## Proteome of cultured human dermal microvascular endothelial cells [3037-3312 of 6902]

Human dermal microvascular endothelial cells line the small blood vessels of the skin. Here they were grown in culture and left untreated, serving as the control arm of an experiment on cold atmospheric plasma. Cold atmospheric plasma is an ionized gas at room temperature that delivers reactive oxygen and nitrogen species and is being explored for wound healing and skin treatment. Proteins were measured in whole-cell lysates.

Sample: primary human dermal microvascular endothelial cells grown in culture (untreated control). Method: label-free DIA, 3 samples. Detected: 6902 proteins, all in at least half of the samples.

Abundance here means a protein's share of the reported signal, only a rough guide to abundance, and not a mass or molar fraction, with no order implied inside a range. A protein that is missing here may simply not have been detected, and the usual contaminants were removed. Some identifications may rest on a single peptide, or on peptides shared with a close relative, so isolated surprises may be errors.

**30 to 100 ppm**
gene name	description
AAK1	AP2-associated protein kinase 1
AARS2	Alanine--tRNA ligase, mitochondrial
AASS	Alpha-aminoadipic semialdehyde synthase, mitochondrial
AATF	Protein AATF
ABCB8	Mitochondrial potassium channel ATP-binding subunit
ACAP2	Arf-GAP with coiled-coil, ANK repeat and PH domain-containing protein 2
ACSS1	Acetyl-coenzyme A synthetase 2-like, mitochondrial
ADI1	Acireductone dioxygenase
AFAP1L2	Actin filament-associated protein 1-like 2
AFG2A	ATPase family gene 2 protein homolog A
AIFM2	Ferroptosis suppressor protein 1
AKAP8L	A-kinase anchor protein 8-like
ALKBH2	DNA oxidative demethylase ALKBH2
APOO	MICOS complex subunit MIC26
ARFGAP3	ADP-ribosylation factor GTPase-activating protein 3
ARHGEF12	Rho guanine nucleotide exchange factor 12
ARHGEF16	Rho guanine nucleotide exchange factor 16
ARID1A	AT-rich interactive domain-containing protein 1A
ARL15	ADP-ribosylation factor-like protein 15
ARMC10	Armadillo repeat-containing protein 10
ARRB2	Beta-arrestin-2
ATP5MJ	ATP synthase F(0) complex subunit j, mitochondrial
ATP6V1F	V-type proton ATPase subunit F
BAG3	BAG family molecular chaperone regulator 3
BAZ1B	Tyrosine-protein kinase BAZ1B
CAMK1	Calcium/calmodulin-dependent protein kinase type 1
CAMK2D	Calcium/calmodulin-dependent protein kinase type II subunit delta
CAND2	Cullin-associated NEDD8-dissociated protein 2
CC2D1A	Coiled-coil and C2 domain-containing protein 1A
CC2D1B	Coiled-coil and C2 domain-containing protein 1B
CCDC51	Mitochondrial potassium channel
CCDC9	Coiled-coil domain-containing protein 9
CCDC97	Coiled-coil domain-containing protein 97
CCZ1	Vacuolar fusion protein CCZ1 homolog
CDC23	Cell division cycle protein 23 homolog
CDC45	Cell division control protein 45 homolog
CEP55	Centrosomal protein of 55 kDa
CHEK2	Serine/threonine-protein kinase Chk2
CHRAC1	Chromatin accessibility complex protein 1
CNTNAP1	Contactin-associated protein 1
CYSTM1	Cysteine-rich and transmembrane domain-containing protein 1
CYTH3	Cytohesin-3
DCAF1	DDB1- and CUL4-associated factor 1
DCAF6	DDB1- and CUL4-associated factor 6
DCAF8	DDB1- and CUL4-associated factor 8
DCTN6	Dynactin subunit 6
DDX10	Probable ATP-dependent RNA helicase DDX10
DDX41	Probable ATP-dependent RNA helicase DDX41
DERA	Deoxyribose-phosphate aldolase
DIABLO	Diablo IAP-binding mitochondrial protein
DNAJA3	DnaJ homolog subfamily A member 3, mitochondrial
DNAJB12	DnaJ homolog subfamily B member 12
DNAJB2	DnaJ homolog subfamily B member 2
DNAJB4	DnaJ homolog subfamily B member 4
DNAJC17	DnaJ homolog subfamily C member 17
DNMBP	Dynamin-binding protein
DPH1	2-(3-amino-3-carboxypropyl)histidine synthase subunit 1
DPM3	Dolichol-phosphate mannosyltransferase subunit 3
DVL2	Segment polarity protein dishevelled homolog DVL-2
EED	Polycomb protein EED
EFL1	Elongation factor-like GTPase 1
EIF2B1	Translation initiation factor eIF2B subunit alpha
EMC7	Endoplasmic reticulum membrane protein complex subunit 7
ENSG00000269547	novel protein
ENSG00000285723	novel protein
EXOC6	Exocyst complex component 6
EXOC8	Exocyst complex component 8
EXOSC1	Exosome complex component CSL4
EZH2	Histone-lysine N-methyltransferase EZH2
FAM83G	Protein FAM83G
FBXO7	F-box only protein 7
FHL1	Four and a half LIM domains protein 1
FOXRED1	FAD-dependent oxidoreductase domain-containing protein 1
FRG1	Protein FRG1
FYTTD1	UAP56-interacting factor
GDAP2	Ganglioside-induced differentiation-associated protein 2
GEMIN4	Gem-associated protein 4
GGCT	Gamma-glutamylcyclotransferase
GID8	Glucose-induced degradation protein 8 homolog
GPATCH11	G-patch domain containing 11
GTF3C3	General transcription factor 3C polypeptide 3
HAX1	HCLS1-associated protein X-1
HIBADH	3-hydroxyisobutyrate dehydrogenase, mitochondrial
HOMER3	Homer protein homolog 3
HOOK3	Protein Hook homolog 3
HS2ST1	Heparan sulfate 2-O-sulfotransferase 1
HSPA13	Heat shock 70 kDa protein 13
HTT	Huntingtin
HYPK	Huntingtin-interacting protein K
IBA57	Iron-sulfur cluster assembly factor IBA57, mitochondrial
INCENP	Inner centromere protein
INPPL1	Phosphatidylinositol 3,4,5-trisphosphate 5-phosphatase 2
ISG15	Ubiquitin-like protein ISG15
JUND	Transcription factor JunD
KIAA1671	Uncharacterized protein KIAA1671
KIF1B	Kinesin-like protein KIF1B
KIF5C	Kinesin heavy chain isoform 5C
KLHDC4	Kelch domain-containing protein 4
LAMC1	Laminin subunit gamma-1
LEMD3	Inner nuclear membrane protein Man1
LENG1	Leukocyte receptor cluster member 1
LNPK	Endoplasmic reticulum junction formation protein lunapark
LPCAT2	Lysophosphatidylcholine acyltransferase 2
LRRC20	Leucine-rich repeat-containing protein 20
LRRC57	Leucine-rich repeat-containing protein 57
LRRN4	Leucine-rich repeat neuronal protein 4
LSM2	U6 snRNA-associated Sm-like protein LSm2
LSR	Lipolysis-stimulated lipoprotein receptor
MAGED1	Melanoma-associated antigen D1
MAK16	Protein MAK16 homolog
MAP1S	Microtubule-associated protein 1S
MAP2K4	Dual specificity mitogen-activated protein kinase kinase 4
MAPKAPK3	MAP kinase-activated protein kinase 3
MARK2	Serine/threonine-protein kinase MARK2
MBD2	Methyl-CpG-binding domain protein 2
MBNL2	Muscleblind-like protein 2
MCAT	Malonyl-CoA-acyl carrier protein transacylase, mitochondrial
MCCC2	Methylcrotonoyl-CoA carboxylase beta chain, mitochondrial
MCMBP	Mini-chromosome maintenance complex-binding protein
MEAK7	MTOR-associated protein MEAK7
MED14	Mediator of RNA polymerase II transcription subunit 14
MED25	Mediator of RNA polymerase II transcription subunit 25
MEPCE	7SK snRNA methylphosphate capping enzyme
MFSD10	Major facilitator superfamily domain-containing protein 10
MGAT1	Alpha-1,3-mannosyl-glycoprotein 2-beta-N-acetylglucosaminyltransferase
MMGT1	ER membrane protein complex subunit 5
MORF4L2	Mortality factor 4-like protein 2
MRPL18	Large ribosomal subunit protein uL18m
MRPS11	Small ribosomal subunit protein uS11m
MRPS18B	Small ribosomal subunit protein mS40
MTAP	S-methyl-5'-thioadenosine phosphorylase
MVK	Mevalonate kinase
NAA40	N-alpha-acetyltransferase 40
NADK2	NAD kinase 2, mitochondrial
NCAPG2	Condensin-2 complex subunit G2
NEDD8-MDP1	NEDD8-MDP1 readthrough
NELFA	Negative elongation factor A
NELFB	Negative elongation factor B
NFYB	Nuclear transcription factor Y subunit beta
NFYC	Nuclear transcription factor Y subunit gamma
NOC4L	Nucleolar complex protein 4 homolog
NOL8	Nucleolar protein 8
NPTN	Neuroplastin
NT5C3B	7-methylguanosine phosphate-specific 5'-nucleotidase
NUBP1	Cytosolic Fe-S cluster assembly factor NUBP1
NUDCD3	NudC domain-containing protein 3
OGFRL1	Opioid growth factor receptor-like protein 1
OPTN	Optineurin
OSBPL10	Oxysterol-binding protein-related protein 10
OVCA2	Esterase OVCA2
PAAF1	Proteasomal ATPase-associated factor 1
PACSIN3	Protein kinase C and casein kinase substrate in neurons protein 3
PAIP2	Polyadenylate-binding protein-interacting protein 2
PALS2	Protein PALS2
PARP12	Protein mono-ADP-ribosyltransferase PARP12
PAX8	Paired box protein Pax-8
PC	Pyruvate carboxylase, mitochondrial
PCNT	Pericentrin
PDS5B	Sister chromatid cohesion protein PDS5 homolog B
PELO	Protein pelota homolog
PHAX	Phosphorylated adapter RNA export protein
PHF14	PHD finger protein 14
PHF3	PHD finger protein 3
PHF6	PHD finger protein 6
PIEZO1	Piezo-type mechanosensitive ion channel component 1
PIP4P1	Type 1 phosphatidylinositol 4,5-bisphosphate 4-phosphatase
PLIN2	Perilipin-2
PNKP	Bifunctional polynucleotide phosphatase/kinase
POGZ	Pogo transposable element with ZNF domain
POLA1	DNA polymerase alpha catalytic subunit
POLR2G	DNA-directed RNA polymerase II subunit RPB7
POLR2J	DNA-directed RNA polymerase II subunit RPB11-a
POP4	Ribonuclease P protein subunit p29
PPFIA1	Liprin-alpha-1
PPIP5K2	Inositol hexakisphosphate and diphosphoinositol-pentakisphosphate kinase 2
PPOX	Protoporphyrinogen oxidase
PPP1R9B	Neurabin-2
PPP4R3B	Serine/threonine-protein phosphatase 4 regulatory subunit 3B
PPWD1	Peptidylprolyl isomerase domain and WD repeat-containing protein 1
PRMT3	Protein arginine N-methyltransferase 3
PRPS2	Ribose-phosphate pyrophosphokinase 2
PSME3IP1	PSME3-interacting protein
PTMS	Parathymosin
PTPN2	Tyrosine-protein phosphatase non-receptor type 2
PTPRF	Receptor-type tyrosine-protein phosphatase F
PTPRS	Receptor-type tyrosine-protein phosphatase S
QDPR	Dihydropteridine reductase
QNG1	Queuosine 5'-phosphate N-glycosylase/hydrolase
RABEPK	Rab9 effector protein with kelch motifs
RABGAP1L	RAB GTPase activating protein 1 like
RABL3	Rab-like protein 3
RALA	Ras-related protein Ral-A
RFC3	Replication factor C subunit 3
RIOX2	Ribosomal oxygenase 2
RNASEH2C	Ribonuclease H2 subunit C
RNF31	E3 ubiquitin-protein ligase RNF31
RPA3	Replication protein A 14 kDa subunit
RSF1	Remodeling and spacing factor 1
SCAF8	SR-related and CTD-associated factor 8
SCO2	Protein SCO2 homolog, mitochondrial
SCRN2	Secernin-2
SENP3	Sentrin-specific protease 3
SEPTIN10	Septin-10
SEPTIN6	Septin-6
SERPINB6	Serpin B6
SHTN1	Shootin-1
SIRT5	NAD-dependent protein deacylase sirtuin-5, mitochondrial
SLC12A9	Solute carrier family 12 member 9
SLC4A1AP	Kanadaptin
SLC4A7	Sodium bicarbonate cotransporter 3
SMAD3	Mothers against decapentaplegic homolog 3
SMARCA4	SWI/SNF-related matrix-associated actin-dependent regulator of chromatin subfamily A member 4
SMARCD3	SWI/SNF-related matrix-associated actin-dependent regulator of chromatin subfamily D member 3
SPAG5	Sperm-associated antigen 5
SPTBN2	Spectrin beta chain, non-erythrocytic 2
SQLE	Squalene monooxygenase
SRGAP2	SLIT-ROBO Rho GTPase-activating protein 2
STAG2	Cohesin subunit SA-2
STAT2	Signal transducer and activator of transcription 2
STRBP	Spermatid perinuclear RNA-binding protein
STRN3	Striatin-3
STX5	Syntaxin-5
STXBP5	Syntaxin-binding protein 5
SUPT5H	Transcription elongation factor SPT5
SURF1	Surfeit locus protein 1
SYNJ2	Synaptojanin-2
TBC1D15	TBC1 domain family member 15
TES	Testin
TFIP11	Tuftelin-interacting protein 11
THUMPD1	THUMP domain-containing protein 1
THUMPD3	tRNA (guanine(6)-N(2))-methyltransferase THUMP3
TIMM10	Mitochondrial import inner membrane translocase subunit Tim10
TIMM17B	Mitochondrial import inner membrane translocase subunit Tim17-B
TMEM185B	Transmembrane protein 185B
TMEM192	Transmembrane protein 192
TMEM263	Transmembrane protein 263
TMF1	TATA element modulatory factor
TMTC3	Protein O-mannosyl-transferase TMTC3
TOMM6	Mitochondrial import receptor subunit TOM6 homolog
TOX4	TOX high mobility group box family member 4
TPPP	Tubulin polymerization-promoting protein
TRAPPC4	Trafficking protein particle complex subunit 4
TRIM26	Tripartite motif-containing protein 26
TRIM33	E3 ubiquitin-protein ligase TRIM33
TRIP4	Activating signal cointegrator 1
TRMT2A	tRNA (uracil-5-)-methyltransferase homolog A
TRMT61A	tRNA (adenine(58)-N(1))-methyltransferase catalytic subunit TRMT61A
TSC22D4	TSC22 domain family protein 4
TTYH3	Protein tweety homolog 3
TUBGCP3	Gamma-tubulin complex component 3
TVP23B	Golgi apparatus membrane protein TVP23 homolog B
TXLNG	Gamma-taxilin
UAP1L1	UDP-N-acetylhexosamine pyrophosphorylase-like protein 1
UBE2T	Ubiquitin-conjugating enzyme E2 T
UBE4A	Ubiquitin conjugation factor E4 A
URB2	Unhealthy ribosome biogenesis protein 2 homolog
USE1	Vesicle transport protein USE1
USP47	Ubiquitin carboxyl-terminal hydrolase 47
UTP18	U3 small nucleolar RNA-associated protein 18 homolog
VAV2	Guanine nucleotide exchange factor VAV2
VIPAS39	Spermatogenesis-defective protein 39 homolog
VPS26B	Vacuolar protein sorting-associated protein 26B
VPS51	Vacuolar protein sorting-associated protein 51 homolog
WAC	WW domain-containing adapter protein with coiled-coil
WDR11	WD repeat-containing protein 11
WDR13	WD repeat-containing protein 13
WDR4	tRNA (guanine-N(7)-)-methyltransferase non-catalytic subunit WDR4
WDR44	WD repeat-containing protein 44
WRAP53	Telomerase Cajal body protein 1
WRNIP1	ATPase WRNIP1
XPO4	Exportin-4
ZFP36L1	mRNA decay activator protein ZFP36L1
ZGPAT	Zinc finger CCCH-type with G patch domain-containing protein
ZNF140	Zinc finger protein 140
ZNF24	Zinc finger protein 24
ZNF638	Zinc finger protein 638